# Bacillus subtilis xynB Beta-xylosidase [P94489]

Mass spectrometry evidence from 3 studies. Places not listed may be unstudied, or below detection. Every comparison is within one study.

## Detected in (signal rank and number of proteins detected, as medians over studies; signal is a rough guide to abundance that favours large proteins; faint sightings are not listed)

- spores — #930 of 1500 (2 studies, 700 to 1200)

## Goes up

- 20 h vs 8 h of biofilm growth [pellicle biofilm of Bacillus subtilis NCIB 3610]: 8.5-fold (n=3)
- 32 h vs 8 h of biofilm growth [pellicle biofilm of Bacillus subtilis NCIB 3610]: 15-fold (n=3)